Title: TPO4 (Polyamine transporter 4) in Saccharomyces cerevisiae

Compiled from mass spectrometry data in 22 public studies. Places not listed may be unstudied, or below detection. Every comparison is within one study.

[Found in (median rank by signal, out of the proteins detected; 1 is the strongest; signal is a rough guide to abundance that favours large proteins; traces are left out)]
• cultured cells  #1800 of 3800 (12 studies, middle half 1500 to 2200)

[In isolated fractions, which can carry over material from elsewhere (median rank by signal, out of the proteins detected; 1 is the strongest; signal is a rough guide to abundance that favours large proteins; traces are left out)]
• cultured cells, vacuolar membrane  #320 of 2600 (1 study)
• cultured cells, mitochondria  #1100 of 4100 (1 study)

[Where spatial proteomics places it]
• plasma membrane  yeast cells

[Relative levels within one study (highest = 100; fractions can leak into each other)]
• fractions of cultured cells: ER membranes, Rtn1 immunoisolation 100, carbonate-washed membranes 93, crude membranes 46, whole 28

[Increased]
• tunicamycin (4 h) vs untreated, in wild-type Saccharomyces cerevisiae cells grown in SCD medium: 9.1x (n=4)
• tunicamycin (2 h) vs untreated, in wild-type Saccharomyces cerevisiae cells grown in SCD medium: 4.3x (n=4)
• tunicamycin (4 h) vs untreated, in rpn4 deletion cells, in wild-type Saccharomyces cerevisiae cells grown in SCD medium: 4.7x (n=4)
• nitrogen limitation (C/N 30) vs carbon limitation, in Saccharomyces cerevisiae chemostat cultures at dilution rate 0.2 per hour: 46x (n=2)
• nitrogen limitation (C/N 50) vs carbon limitation, in Saccharomyces cerevisiae chemostat cultures at dilution rate 0.2 per hour: 41x (n=2)
• nitrogen limitation (C/N 115) vs carbon limitation, in Saccharomyces cerevisiae chemostat cultures at dilution rate 0.2 per hour: 31x (n=2)
• 42 °C for 60 min vs 25 °C, wild type, in Saccharomyces cerevisiae cells: 3.5x (n=3)
• 42 °C for 30 min vs 25 °C, control strain, in Saccharomyces cerevisiae anchor-away strain cells: 12x (n=3)
• 2 h glycerol at 37°C vs glucose, wild type, in Saccharomyces cerevisiae BY4741 cells: 2.9x (n=4)
• atg13 pho81 double deletion vs wild type, both under nitrogen starvation, in Saccharomyces cerevisiae W303-derived yeast cells: 1.6x (n=3)
• 8 mM DTT (2 h) vs untreated, in whole-cell homogenate of Saccharomyces cerevisiae (strain SSY122) cells grown in SCD medium: 1.6x (n=3)
• glucose starvation in SC medium for 1 h vs exponential growth in glucose medium, in haploid Saccharomyces cerevisiae cells grown in SCD medium: 1.8x (n=4)
• prior heat shock vs no heat shock, 1 h glucose starvation, in haploid Saccharomyces cerevisiae cells grown in SCD medium: 2.1x (n=4)
• prior heat shock vs no heat shock, 20 h glucose starvation, in haploid Saccharomyces cerevisiae cells grown in SCD medium: 1.9x (n=4)
• prior heat shock vs no heat shock, 1 h glucose starvation with antimycin A, in haploid Saccharomyces cerevisiae cells grown in SCD medium: 1.9x (n=4)
• prior heat shock vs no heat shock, 20 h glucose starvation with antimycin A, in haploid Saccharomyces cerevisiae cells grown in SCD medium: 1.7x (n=4)

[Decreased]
• ups1Δ vs wild type, in Saccharomyces cerevisiae cells grown in synthetic complete glucose medium: 1.7x (n=4)
• Hsf1 depletion with Msn2/Msn4 deletion vs wild type, at 42 °C for 60 min, in Saccharomyces cerevisiae cells: 13x (n=3)
• Hsf1 depletion with Msn2/Msn4 deletion vs control strain, at 37 °C for 30 min, in Saccharomyces cerevisiae anchor-away strain cells: 8x (n=3)
• Hsf1 depletion with Msn2/Msn4 deletion vs control strain, at 42 °C for 30 min, in Saccharomyces cerevisiae anchor-away strain cells: 16x (n=3)

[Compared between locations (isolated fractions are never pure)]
• Elo3-isolated ER membranes vs whole cell lysate, in Saccharomyces cerevisiae cells expressing Elo3 bait grown in SCD complete medium: 6.4x higher (n=3)
• Rtn1-isolated ER membranes vs whole cell lysate, in Saccharomyces cerevisiae cells expressing Rtn1 bait grown in SCD complete medium: 7.3x higher (n=3)

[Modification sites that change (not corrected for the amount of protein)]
• S10 phosphorylation (Q12256): 8 days of starvation vs exponential growth, both untreated, in Saccharomyces cerevisiae cells grown in SD medium: quantified only in exponential untreated (n=3)
• S39 phosphorylation (Q12256): rapamycin for 1 h vs untreated, in npr1 deletion cells, in Saccharomyces cerevisiae cells grown in synthetic dextrose complete medium: 1.9x higher (n=3)
• S39 phosphorylation (Q12256): nitrogen starvation vs exponential growth, wild type, in Saccharomyces cerevisiae wild-type cells grown in synthetic dextrose complete medium: 3x lower (n=6)
• S4 phosphorylation (Q12256): 8 days of starvation vs exponential growth, both untreated, in Saccharomyces cerevisiae cells grown in SD medium: quantified only in exponential untreated (n=3)
• S40 phosphorylation (Q12256): rapamycin for 1 h vs untreated, in npr1 deletion cells, in Saccharomyces cerevisiae cells grown in synthetic dextrose complete medium: 1.9x higher (n=3)
• S44 phosphorylation (Q12256): rapamycin for 1 h vs untreated, in npr1 deletion cells, in Saccharomyces cerevisiae cells grown in synthetic dextrose complete medium: 2.3x higher (n=3)
• S44 phosphorylation (Q12256): nitrogen starvation vs exponential growth, wild type, in Saccharomyces cerevisiae wild-type cells grown in synthetic dextrose complete medium: 3.8x lower (n=6)
• S44 phosphorylation (Q12256): starvation vs exponential growth, in Saccharomyces cerevisiae BY4741 cells: 1.6x lower (n=2)
• S602 phosphorylation (Q12256): rapamycin for 1 h vs untreated, in npr1 deletion cells, in Saccharomyces cerevisiae cells grown in synthetic dextrose complete medium: 2.1x higher (n=3)
• S602 phosphorylation (Q12256): heat shock vs exponential growth, both untreated, in Saccharomyces cerevisiae cells grown in SD medium: 3.2x higher (n=3)
• S602 phosphorylation (Q12256): starvation vs exponential growth, in Saccharomyces cerevisiae BY4741 cells: 13x lower (n=2)
• S646 phosphorylation (Q12256): 8 days of starvation vs exponential growth, both untreated, in Saccharomyces cerevisiae cells grown in SD medium: quantified only in exponential untreated (n=3)
• T46 phosphorylation (Q12256): nitrogen starvation vs exponential growth, wild type, in Saccharomyces cerevisiae wild-type cells grown in synthetic dextrose complete medium: 2.1x lower (n=6)
• T583 and/or T586 phosphorylation (Q12256): nitrogen starvation vs exponential growth, wild type, in Saccharomyces cerevisiae wild-type cells grown in synthetic dextrose complete medium: 1.7x lower (n=6)
• T589 phosphorylation (Q12256): nitrogen starvation vs exponential growth, wild type, in Saccharomyces cerevisiae wild-type cells grown in synthetic dextrose complete medium: 2x higher (n=6)
• T606 phosphorylation (Q12256): 8 days of starvation vs exponential growth, both untreated, in Saccharomyces cerevisiae cells grown in SD medium: 16x lower (n=3)
• T606 phosphorylation (Q12256): heat shock vs exponential growth, both untreated, in Saccharomyces cerevisiae cells grown in SD medium: 2.9x higher (n=3)
• T606 phosphorylation (Q12256): starvation vs exponential growth, in Saccharomyces cerevisiae BY4741 cells: 16x lower (n=2)
• T608 phosphorylation (Q12256): rapamycin for 1 h vs untreated, in npr1 deletion cells, in Saccharomyces cerevisiae cells grown in synthetic dextrose complete medium: 2.4x higher (n=3)
• T608 phosphorylation (Q12256): 8 days of starvation vs exponential growth, both untreated, in Saccharomyces cerevisiae cells grown in SD medium: 5.1x lower (n=3)
• T608 phosphorylation (Q12256): heat shock vs exponential growth, both untreated, in Saccharomyces cerevisiae cells grown in SD medium: 2.9x higher (n=3)
• T608 phosphorylation (Q12256): nitrogen starvation vs exponential growth, wild type, in Saccharomyces cerevisiae wild-type cells grown in synthetic dextrose complete medium: 1.5x higher (n=6)
• T608 phosphorylation (Q12256): starvation vs exponential growth, in Saccharomyces cerevisiae BY4741 cells: 6.6x lower (n=2)